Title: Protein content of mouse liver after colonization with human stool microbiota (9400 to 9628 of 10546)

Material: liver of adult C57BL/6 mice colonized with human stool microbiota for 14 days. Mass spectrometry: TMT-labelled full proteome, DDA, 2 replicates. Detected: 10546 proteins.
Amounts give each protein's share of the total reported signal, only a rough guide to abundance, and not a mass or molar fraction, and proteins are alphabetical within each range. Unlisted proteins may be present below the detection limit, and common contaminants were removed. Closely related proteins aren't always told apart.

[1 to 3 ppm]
{"Symbol": "Abcc5", "Accession": "Q9R1X5", "Name": "ATP-binding cassette sub-family C member 5"}
{"Symbol": "Adh7", "Accession": "Q64437", "Name": "All-trans-retinol dehydrogenase [NAD(+)] ADH7"}
{"Symbol": "Adra1a", "Accession": "P97718", "Name": "Alpha-1A adrenergic receptor"}
{"Symbol": "Aldh3b2", "Accession": "E9Q3E1", "Name": "Aldehyde dehydrogenase family 3 member B2"}
{"Symbol": "Amotl1", "Accession": "Q9D4H4", "Name": "Angiomotin-like protein 1"}
{"Symbol": "Ankrd50", "Accession": "A6H6J9", "Name": "Ankyrin repeat domain 50"}
{"Symbol": "Aptx", "Accession": "Q7TQC5", "Name": "Aprataxin"}
{"Symbol": "Arfrp1", "Accession": "Q8BXL7", "Name": "ADP-ribosylation factor-related protein 1"}
{"Symbol": "Arhgap4", "Accession": "B1AUY3", "Name": "Rho GTPase-activating protein 4"}
{"Symbol": "Arhgef25", "Accession": "Q9CWR0", "Name": "Rho guanine nucleotide exchange factor 25"}
{"Symbol": "Arhgef38", "Accession": "Q80VK6", "Name": "Rho guanine nucleotide exchange factor 38"}
{"Symbol": "Arid5a", "Accession": "Q3U108", "Name": "AT-rich interactive domain-containing protein 5A"}
{"Symbol": "Atrnl1", "Accession": "Q6A051", "Name": "Attractin-like protein 1"}
{"Symbol": "Avp", "Accession": "P35455", "Name": "Vasopressin-neurophysin 2-copeptin"}
{"Symbol": "Bcl7c", "Accession": "O08664", "Name": "B-cell CLL/lymphoma 7 protein family member C"}
{"Symbol": "Bpifa2", "Accession": "P07743", "Name": "BPI fold-containing family A member 2"}
{"Symbol": "C1qtnf7", "Accession": "Q8BVD7", "Name": "Complement C1q tumor necrosis factor-related protein 7"}
{"Symbol": "Ca10", "Accession": "P61215", "Name": "Carbonic anhydrase-related protein 10"}
{"Symbol": "Capn6", "Accession": "O35646", "Name": "Calpain-6"}
{"Symbol": "Card10", "Accession": "P58660", "Name": "Caspase recruitment domain-containing protein 10"}
{"Symbol": "Ccn2", "Accession": "P29268", "Name": "CCN family member 2"}
{"Symbol": "Cd180", "Accession": "Q62192", "Name": "CD180 antigen"}
{"Symbol": "Cep104", "Accession": "Q80V31", "Name": "Centrosomal protein of 104 kDa"}
{"Symbol": "Cep89", "Accession": "Q9CZX2", "Name": "Centrosomal protein of 89 kDa"}
{"Symbol": "Chd9", "Accession": "Q8BYH8", "Name": "Chromodomain-helicase-DNA-binding protein 9"}
{"Symbol": "Chst2", "Accession": "Q80WV3", "Name": "Carbohydrate sulfotransferase 2"}
{"Symbol": "Chst7", "Accession": "Q9EP78", "Name": "Carbohydrate sulfotransferase 7"}
{"Symbol": "Chsy3", "Accession": "Q5DTK1", "Name": "Chondroitin sulfate synthase 3"}
{"Symbol": "Clk4", "Accession": "O35493", "Name": "Dual specificity protein kinase CLK4"}
{"Symbol": "Colec10", "Accession": "Q8CF98", "Name": "Collectin-10"}
{"Symbol": "Cpsf4", "Accession": "Q8BQZ5", "Name": "Cleavage and polyadenylation specificity factor subunit 4"}
{"Symbol": "Crcp", "Accession": "O35427", "Name": "DNA-directed RNA polymerase III subunit RPC9"}
{"Symbol": "Csgalnact2", "Accession": "Q8C1F4", "Name": "Chondroitin sulfate N-acetylgalactosaminyltransferase 2"}
{"Symbol": "Dffb", "Accession": "O54788", "Name": "DNA fragmentation factor subunit beta"}
{"Symbol": "Dok2", "Accession": "O70469", "Name": "Docking protein 2"}
{"Symbol": "Efcab7", "Accession": "Q8VDY4", "Name": "EF-hand calcium-binding domain-containing protein 7"}
{"Symbol": "Efhc1", "Accession": "Q9D9T8", "Name": "EF-hand domain-containing protein 1"}
{"Symbol": "Egr3", "Accession": "P43300", "Name": "Early growth response protein 3"}
{"Symbol": "Ell2", "Accession": "Q3UKU1", "Name": "RNA polymerase II elongation factor ELL2"}
{"Symbol": "Entpd7", "Accession": "Q3TCT4", "Name": "Ectonucleoside triphosphate diphosphohydrolase 7"}
{"Symbol": "Fam135b", "Accession": "Q9DAI6", "Name": "Protein FAM135B"}
{"Symbol": "Fam168a", "Accession": "Q8BGZ2", "Name": "Protein FAM168A"}
{"Symbol": "Fbln2", "Accession": "P37889", "Name": "Fibulin-2"}
{"Symbol": "Fbxo28", "Accession": "Q8BIG4", "Name": "F-box only protein 28"}
{"Symbol": "Fchsd1", "Accession": "Q6PFY1", "Name": "F-BAR and double SH3 domains protein 1"}
{"Symbol": "Flt3", "Accession": "Q00342", "Name": "Receptor-type tyrosine-protein kinase FLT3"}
{"Symbol": "Flywch2", "Accession": "Q9CQE9", "Name": "FLYWCH family member 2"}
{"Symbol": "Foxn3", "Accession": "Q499D0", "Name": "Forkhead box protein N3"}
{"Symbol": "Fv1", "Accession": "P70213", "Name": "Friend virus susceptibility protein 1"}
{"Symbol": "Gas6", "Accession": "Q61592", "Name": "Growth arrest-specific protein 6"}
{"Symbol": "Gcfc2", "Accession": "Q8BKT3", "Name": "Intron Large complex component GCFC2"}
{"Symbol": "Gmip", "Accession": "Q6PGG2", "Name": "GEM-interacting protein"}
{"Symbol": "Gnb1l", "Accession": "Q9EQ15", "Name": "Guanine nucleotide-binding protein subunit beta-like protein 1"}
{"Symbol": "Gpr137b", "Accession": "Q8BNQ3", "Name": "Integral membrane protein GPR137B"}
{"Symbol": "Gpsm3", "Accession": "Q3U1Z5", "Name": "G-protein-signaling modulator 3"}
{"Symbol": "Gsdmc3", "Accession": "Q8CB12", "Name": "Gasdermin-C3"}
{"Symbol": "Haus7", "Accession": "Q8BKT8", "Name": "HAUS augmin-like complex subunit 7"}
{"Symbol": "Hebp2", "Accession": "Q9WU63", "Name": "Heme-binding protein 2"}
{"Symbol": "Hmg20b", "Accession": "Q9Z104", "Name": "SWI/SNF-related matrix-associated actin-dependent regulator of chromatin subfamily E member 1-related"}
{"Symbol": "Hmgxb3", "Accession": "Q6AXF8", "Name": "HMG box domain-containing 3"}
{"Symbol": "Iftap", "Accession": "Q9CQI4", "Name": "Intraflagellar transport-associated protein"}
{"Symbol": "Ildr1", "Accession": "Q8CBR1", "Name": "Immunoglobulin-like domain-containing receptor 1"}
{"Symbol": "Ing3", "Accession": "Q8VEK6", "Name": "Inhibitor of growth protein 3"}
{"Symbol": "Itm2a", "Accession": "Q61500", "Name": "Integral membrane protein 2A"}
{"Symbol": "Jade1", "Accession": "Q6ZPI0", "Name": "Protein Jade-1"}
{"Symbol": "Kat14", "Accession": "Q8CID0", "Name": "Cysteine-rich protein 2-binding protein"}
{"Symbol": "Kcnk2", "Accession": "P97438", "Name": "Potassium channel subfamily K member 2"}
{"Symbol": "Klhdc2", "Accession": "Q4G5Y1", "Name": "Kelch domain-containing protein 2"}
{"Symbol": "Klhl7", "Accession": "Q8BUL5", "Name": "Kelch-like protein 7"}
{"Symbol": "Lhfpl3", "Accession": "Q9CTN8", "Name": "LHFPL tetraspan subfamily member 3 protein"}
{"Symbol": "Lin37", "Accession": "Q9D8N6", "Name": "Protein lin-37 homolog"}
{"Symbol": "Lin9", "Accession": "Q8C735", "Name": "Protein lin-9 homolog"}
{"Symbol": "Loxl1", "Accession": "P97873", "Name": "Lysyl oxidase homolog 1"}
{"Symbol": "Loxl2", "Accession": "P58022", "Name": "Lysyl oxidase homolog 2"}
{"Symbol": "Magee2", "Accession": "Q52KG3", "Name": "MAGE family member E2"}
{"Symbol": "Man1c1", "Accession": "Q6NXK9", "Name": "alpha-1,2-Mannosidase"}
{"Symbol": "Mapkbp1", "Accession": "Q6NS57", "Name": "Mitogen-activated protein kinase-binding protein 1"}
{"Symbol": "Med28", "Accession": "Q920D3", "Name": "Mediator of RNA polymerase II transcription subunit 28"}
{"Symbol": "Mfsd2a", "Accession": "Q9DA75", "Name": "Sodium-dependent lysophosphatidylcholine symporter 1"}
{"Symbol": "Mfsd8", "Accession": "Q8BH31", "Name": "Major facilitator superfamily domain-containing protein 8"}
{"Symbol": "Mst1", "Accession": "P26928", "Name": "Hepatocyte growth factor-like protein"}
{"Symbol": "Mtco1", "Accession": "P00397", "Name": "Cytochrome c oxidase subunit 1"}
{"Symbol": "Narf", "Accession": "Q9CYQ7", "Name": "Nuclear prelamin A recognition factor"}
{"Symbol": "Ncoa4", "Accession": "Q5U4H9", "Name": "Nuclear receptor coactivator 4"}
{"Symbol": "Nemp1", "Accession": "Q6ZQE4", "Name": "Nuclear envelope integral membrane protein 1"}
{"Symbol": "Nktr", "Accession": "P30415", "Name": "NK-tumor recognition protein"}
{"Symbol": "Nlrc4", "Accession": "Q3UP24", "Name": "NLR family CARD domain-containing protein 4"}
{"Symbol": "Nme4", "Accession": "Q9WV84", "Name": "Nucleoside diphosphate kinase, mitochondrial"}
{"Symbol": "Nprl3", "Accession": "Q8VIJ8", "Name": "GATOR1 complex protein NPRL3"}
{"Symbol": "Nrm", "Accession": "Q8VC65", "Name": "Nurim"}
{"Symbol": "Nrn1", "Accession": "Q8CFV4", "Name": "Neuritin"}
{"Symbol": "Nuak2", "Accession": "Q8BZN4", "Name": "NUAK family SNF1-like kinase 2"}
{"Symbol": "Nwd1", "Accession": "A6H603", "Name": "NACHT domain- and WD repeat-containing protein 1"}
{"Symbol": "Obsl1", "Accession": "D3YYU8", "Name": "Obscurin-like protein 1"}
{"Symbol": "Paat", "Accession": "Q9D2Q3", "Name": "ATPase PAAT"}
{"Symbol": "Pamr1", "Accession": "Q8BU25", "Name": "Inactive serine protease PAMR1"}
{"Symbol": "Pde11a", "Accession": "P0C1Q2", "Name": "Dual 3',5'-cyclic-AMP and -GMP phosphodiesterase 11A"}
{"Symbol": "Phlda2", "Accession": "O08969", "Name": "Pleckstrin homology-like domain family A member 2"}
{"Symbol": "Pi16", "Accession": "Q9ET66", "Name": "Peptidase inhibitor 16"}
{"Symbol": "Plac9", "Accession": "Q8K262", "Name": "Placenta-specific protein 9"}
{"Symbol": "Polr1g", "Accession": "Q76KJ5", "Name": "DNA-directed RNA polymerase I subunit RPA34"}
{"Symbol": "Ppdpf", "Accession": "Q9CR37", "Name": "Pancreatic progenitor cell differentiation and proliferation factor"}
{"Symbol": "Prob1", "Accession": "A0A087WR45", "Name": "Proline-rich basic protein 1"}
{"Symbol": "Q8K207", "Accession": "Q8K207", "Name": "Uncharacterized protein C1orf21 homolog"}
{"Symbol": "Rab38", "Accession": "Q8QZZ8", "Name": "Ras-related protein Rab-38"}
{"Symbol": "Rbm48", "Accession": "Q8K2X2", "Name": "RNA-binding protein 48"}
{"Symbol": "Rcbtb1", "Accession": "Q6NXM2", "Name": "RCC1 and BTB domain-containing protein 1"}
{"Symbol": "Rlig1", "Accession": "Q8BHN7", "Name": "RNA ligase 1"}
{"Symbol": "Rnd3", "Accession": "P61588", "Name": "Rho-related GTP-binding protein RhoE"}
{"Symbol": "Rnf34", "Accession": "Q99KR6", "Name": "E3 ubiquitin-protein ligase RNF34"}
{"Symbol": "Rragb", "Accession": "Q6NTA4", "Name": "Ras-related GTP-binding protein B"}
{"Symbol": "Rsph9", "Accession": "Q9D9V4", "Name": "Radial spoke head protein 9 homolog"}
{"Symbol": "Samd1", "Accession": "D3YXK1", "Name": "Sterile alpha motif domain-containing protein 1"}
{"Symbol": "Senp1", "Accession": "P59110", "Name": "Sentrin-specific protease 1"}
{"Symbol": "Shh", "Accession": "Q62226", "Name": "Sonic hedgehog protein"}
{"Symbol": "Slc30a2", "Accession": "Q2HJ10", "Name": "Proton-coupled zinc antiporter SLC30A2"}
{"Symbol": "Slc4a11", "Accession": "A2AJN7", "Name": "Solute carrier family 4 member 11"}
{"Symbol": "Slit1", "Accession": "Q80TR4", "Name": "Slit homolog 1 protein"}
{"Symbol": "Socs6", "Accession": "Q9JLY0", "Name": "Suppressor of cytokine signaling 6"}
{"Symbol": "Spred2", "Accession": "Q924S7", "Name": "Sprouty-related, EVH1 domain-containing protein 2"}
{"Symbol": "Sult1e1", "Accession": "P49891", "Name": "Sulfotransferase 1E1"}
{"Symbol": "Tbpl1", "Accession": "P62340", "Name": "TATA box-binding protein-like 1"}
{"Symbol": "Tceal1", "Accession": "Q921P9", "Name": "Transcription elongation factor A protein-like 1"}
{"Symbol": "Tgfb1", "Accession": "P04202", "Name": "Transforming growth factor beta-1 proprotein"}
{"Symbol": "Tmco6", "Accession": "Q8BQX5", "Name": "Transmembrane and coiled-coil domain-containing protein 6"}
{"Symbol": "Tmem104", "Accession": "Q3TB48", "Name": "Transmembrane protein 104"}
{"Symbol": "Tmem132d", "Accession": "Q76HP3", "Name": "Transmembrane protein 132D"}
{"Symbol": "Tmem179", "Accession": "Q8BHH9", "Name": "Transmembrane protein 179"}
{"Symbol": "Tmem198", "Accession": "Q8BG75", "Name": "Transmembrane protein 198"}
{"Symbol": "Tmem59l", "Accession": "Q7TNI2", "Name": "Transmembrane protein 59-like"}
{"Symbol": "Topbp1", "Accession": "Q6ZQF0", "Name": "DNA topoisomerase 2-binding protein 1"}
{"Symbol": "Traf4", "Accession": "Q61382", "Name": "TNF receptor-associated factor 4"}
{"Symbol": "Trpt1", "Accession": "Q8K3A2", "Name": "tRNA 2'-phosphotransferase 1"}
{"Symbol": "Tsga10", "Accession": "Q6NY15", "Name": "Testis-specific gene 10 protein"}
{"Symbol": "Txnip", "Accession": "Q8BG60", "Name": "Thioredoxin-interacting protein"}
{"Symbol": "Ube2w", "Accession": "Q8VDW4", "Name": "Ubiquitin-conjugating enzyme E2 W"}
{"Symbol": "Unc119", "Accession": "Q9Z2R6", "Name": "Protein unc-119 homolog A"}
{"Symbol": "Unc13b", "Accession": "Q9Z1N9", "Name": "Protein unc-13 homolog B"}
{"Symbol": "Vstm2a", "Accession": "Q8R0A6", "Name": "V-set and transmembrane domain-containing protein 2A"}
{"Symbol": "Vwa5b2", "Accession": "Q3UR50", "Name": "von Willebrand factor A domain-containing protein 5B2"}
{"Symbol": "Yae1d1", "Accession": "Q9DAY6", "Name": "Yae1 domain-containing 1"}
{"Symbol": "Yju2b", "Accession": "Q9D516", "Name": "Probable splicing factor YJU2B"}
{"Symbol": "Zcchc7", "Accession": "B1AX39", "Name": "Zinc finger CCHC domain-containing protein 7"}
{"Symbol": "Zfp141", "Accession": "G3UY09", "Name": "Zinc finger protein 141"}
{"Symbol": "Znf511", "Accession": "Q6P0X2", "Name": "Zinc finger protein 511"}

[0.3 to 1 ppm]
{"Gene": "Actr6", "Protein id": "Q9D864", "Name": "Actin-related protein 6"}
{"Gene": "Aqp2", "Protein id": "P56402", "Name": "Aquaporin-2"}
{"Gene": "Arhgef19", "Protein id": "Q8BWA8", "Name": "Rho guanine nucleotide exchange factor 19"}
{"Gene": "Armcx4", "Protein id": "E9PWM3", "Name": "Armadillo repeat-containing, X-linked 4"}
{"Gene": "Asb1", "Protein id": "Q9WV74", "Name": "Ankyrin repeat and SOCS box protein 1"}
{"Gene": "Asb8", "Protein id": "Q91ZT9", "Name": "Ankyrin repeat and SOCS box protein 8"}
{"Gene": "B3galt5", "Protein id": "Q9JI67", "Name": "Beta-1,3-galactosyltransferase 5"}
{"Gene": "B3gat1", "Protein id": "Q9CW73", "Name": "Galactosylgalactosylxylosylprotein 3-beta-glucuronosyltransferase 1"}
{"Gene": "B4galt3", "Protein id": "Q91YY2", "Name": "Beta-1,4-galactosyltransferase 3"}
{"Gene": "Bex2", "Protein id": "Q9WTZ8", "Name": "Protein BEX2"}
{"Gene": "Brwd1", "Protein id": "Q921C3", "Name": "Bromodomain and WD repeat-containing protein 1"}
{"Gene": "Ccdc39", "Protein id": "Q9D5Y1", "Name": "Coiled-coil domain-containing protein 39"}
{"Gene": "Cdkn2aipnl", "Protein id": "Q9D211", "Name": "CDKN2AIP N-terminal-like protein"}
{"Gene": "Cenpa", "Protein id": "O35216", "Name": "Histone H3-like centromeric protein A"}
{"Gene": "Chia", "Protein id": "Q91XA9", "Name": "Acidic mammalian chitinase"}
{"Gene": "Chmp4c", "Protein id": "Q9D7F7", "Name": "Charged multivesicular body protein 4c"}
{"Gene": "Cldn8", "Protein id": "Q9Z260", "Name": "Claudin-8"}
{"Gene": "Crhbp", "Protein id": "Q60571", "Name": "Corticotropin-releasing factor-binding protein"}
{"Gene": "Dusp14", "Protein id": "Q9JLY7", "Name": "Dual specificity protein phosphatase 14"}
{"Gene": "Efcab2", "Protein id": "Q9CQ46", "Name": "Dynein regulatory complex protein 8"}
{"Gene": "F8", "Protein id": "Q06194", "Name": "Coagulation factor VIII"}
{"Gene": "Fbxl19", "Protein id": "Q6PB97", "Name": "F-box/LRR-repeat protein 19"}
{"Gene": "Fbxl2", "Protein id": "Q8BH16", "Name": "F-box/LRR-repeat protein 2"}
{"Gene": "Fbxo46", "Protein id": "Q8BG80", "Name": "F-box only protein 46"}
{"Gene": "Fbxw7", "Protein id": "Q8VBV4", "Name": "F-box/WD repeat-containing protein 7"}
{"Gene": "Frmd5", "Protein id": "Q6P5H6", "Name": "FERM domain-containing protein 5"}
{"Gene": "Gcnt4", "Protein id": "E9Q649", "Name": "Beta-1,3-galactosyl-O-glycosyl-glycoprotein beta-1,6-N-acetylglucosaminyltransferase 4"}
{"Gene": "Gm10358", "Protein id": "A0A1D5RLD8", "Name": "Glyceraldehyde-3-phosphate dehydrogenase"}
{"Gene": "Gpx8", "Protein id": "Q9D7B7", "Name": "Probable glutathione peroxidase 8"}
{"Gene": "Gramd1c", "Protein id": "Q8CI52", "Name": "Protein Aster-C"}
{"Gene": "Grb10", "Protein id": "Q60760", "Name": "Growth factor receptor-bound protein 10"}
{"Gene": "Haus6", "Protein id": "Q6NV99", "Name": "HAUS augmin-like complex, subunit 6"}
{"Gene": "Hbq1b", "Protein id": "Q3U0A6", "Name": "Globin d1"}
{"Gene": "Hes1", "Protein id": "P35428", "Name": "Transcription factor HES-1"}
{"Gene": "Hes6", "Protein id": "Q9JHE6", "Name": "Transcription cofactor HES-6"}
{"Gene": "Ift20", "Protein id": "Q61025", "Name": "Intraflagellar transport protein 20 homolog"}
{"Gene": "Irak1", "Protein id": "Q62406", "Name": "Interleukin-1 receptor-associated kinase 1"}
{"Gene": "Itga4", "Protein id": "Q00651", "Name": "Integrin alpha-4"}
{"Gene": "Junb", "Protein id": "P09450", "Name": "Transcription factor JunB"}
{"Gene": "Kdm4b", "Protein id": "Q91VY5", "Name": "Lysine-specific demethylase 4B"}
{"Gene": "Lamc2", "Protein id": "Q61092", "Name": "Laminin subunit gamma-2"}
{"Gene": "Lrrc4c", "Protein id": "Q8C031", "Name": "Leucine-rich repeat-containing protein 4C"}
{"Gene": "Lrrc66", "Protein id": "Q8K0B3", "Name": "Leucine-rich repeat-containing protein 66"}
{"Gene": "Meis2", "Protein id": "P97367", "Name": "Homeobox protein Meis2"}
{"Gene": "Mrgbp", "Protein id": "Q9DAT2", "Name": "MRG/MORF4L-binding protein"}
{"Gene": "Naa40", "Protein id": "Q8VE10", "Name": "N-alpha-acetyltransferase 40"}
{"Gene": "Naa60", "Protein id": "Q9DBU2", "Name": "N-alpha-acetyltransferase 60"}
{"Gene": "Nalcn", "Protein id": "Q8BXR5", "Name": "Sodium leak channel NALCN"}
{"Gene": "Ndfip2", "Protein id": "Q91ZP6", "Name": "NEDD4 family-interacting protein 2"}
{"Gene": "Nkapd1", "Protein id": "E9PUQ3", "Name": "NKAP domain-containing 1"}
{"Gene": "Nkd1", "Protein id": "Q99MH6", "Name": "Protein naked cuticle homolog 1"}
{"Gene": "Nr1i2", "Protein id": "O54915", "Name": "Nuclear receptor subfamily 1 group I member 2"}
{"Gene": "Ocln", "Protein id": "Q61146", "Name": "Occludin"}
{"Gene": "Orc5", "Protein id": "Q9WUV0", "Name": "Origin recognition complex subunit 5"}
{"Gene": "Paqr4", "Protein id": "Q9JJE4", "Name": "Progestin and adipoQ receptor family member 4"}
{"Gene": "Pip5k1b", "Protein id": "P70181", "Name": "Phosphatidylinositol 4-phosphate 5-kinase type-1 beta"}
{"Gene": "Plpp4", "Protein id": "Q0VBU9", "Name": "Phospholipid phosphatase 4"}
{"Gene": "Prelid1", "Protein id": "Q8R107", "Name": "PRELI domain-containing protein 1, mitochondrial"}
{"Gene": "Ptch1", "Protein id": "Q61115", "Name": "Protein patched homolog 1"}
{"Gene": "Q5XFZ0", "Protein id": "Q5XFZ0", "Name": "UPF0711 protein C18orf21 homolog"}
{"Gene": "Rem1", "Protein id": "O35929", "Name": "GTP-binding protein REM 1"}
{"Gene": "Rnf13", "Protein id": "O54965", "Name": "E3 ubiquitin-protein ligase RNF13"}
{"Gene": "S100pbp", "Protein id": "Q9D5K4", "Name": "S100P-binding protein"}
{"Gene": "Scn3b", "Protein id": "Q8BHK2", "Name": "Sodium channel regulatory subunit beta-3"}
{"Gene": "Siah1a", "Protein id": "P61092", "Name": "E3 ubiquitin-protein ligase SIAH1A"}
{"Gene": "Slc11a2", "Protein id": "P49282", "Name": "Natural resistance-associated macrophage protein 2"}
{"Gene": "Slc25a48", "Protein id": "Q8BW66", "Name": "Solute carrier family 25 member 48"}
{"Gene": "Slc6a2", "Protein id": "O55192", "Name": "Sodium-dependent noradrenaline transporter"}
{"Gene": "Slco1c1", "Protein id": "Q9ERB5", "Name": "Solute carrier organic anion transporter family member 1C1"}
{"Gene": "Slf1", "Protein id": "Q8R3P9", "Name": "SMC5-SMC6 complex localization factor protein 1"}
{"Gene": "Ssna1", "Protein id": "Q9JJ94", "Name": "Microtubule nucleation factor SSNA1"}
{"Gene": "St7l", "Protein id": "Q8K4P7", "Name": "Suppressor of tumorigenicity 7 protein-like"}
{"Gene": "Tbkbp1", "Protein id": "A2A9T0", "Name": "TANK-binding kinase 1-binding protein 1"}
{"Gene": "Tctn2", "Protein id": "Q2MV57", "Name": "Tectonic-2"}
{"Gene": "Tesk1", "Protein id": "O70146", "Name": "Dual specificity testis-specific protein kinase 1"}
{"Gene": "Tgfbr2", "Protein id": "Q62312", "Name": "TGF-beta receptor type-2"}
{"Gene": "Tinf2", "Protein id": "Q9QXG9", "Name": "TERF1-interacting nuclear factor 2"}
{"Gene": "Tle2", "Protein id": "Q9WVB2", "Name": "Transducin-like enhancer protein 2"}
{"Gene": "Tmem267", "Protein id": "Q8VDR5", "Name": "Transmembrane protein 267"}
{"Gene": "Tstd2", "Protein id": "Q3U269", "Name": "Thiosulfate sulfurtransferase/rhodanese-like domain-containing protein 2"}
{"Gene": "Ydjc", "Protein id": "Q14BV6", "Name": "Carbohydrate deacetylase"}
{"Gene": "Zbtb38", "Protein id": "Q3LR78", "Name": "CtBP-interacting BTB zinc finger protein"}
{"Gene": "Znf431", "Protein id": "E9QAG8", "Name": "Zinc finger protein 431"}
{"Gene": "Znhit6", "Protein id": "Q3UFB2", "Name": "Box C/D snoRNA protein 1"}